Title: Ixodes ricinus V5HNL0 Conserved secreted protein precursor

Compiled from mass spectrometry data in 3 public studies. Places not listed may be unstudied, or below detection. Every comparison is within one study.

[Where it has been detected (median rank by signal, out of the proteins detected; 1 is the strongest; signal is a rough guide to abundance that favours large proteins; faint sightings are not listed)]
* midgut  no. 28 of 430 (3 studies, 5 to 67)

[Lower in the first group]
* 3 days of feeding vs unfed — midgut of adult female Ixodes ricinus ticks — 5.2-fold (n=3)
* 5 days of feeding vs unfed — midgut of adult female Ixodes ricinus ticks — 5.9-fold (n=3)
* 4 days after detachment vs unfed — midgut of adult female Ixodes ricinus ticks — 2.1-fold (n=3)
* 6 days after detachment vs unfed — midgut of adult female Ixodes ricinus ticks — 3-fold (n=3)
* 11 days after detachment vs unfed — midgut of adult female Ixodes ricinus ticks — 5.2-fold (n=3)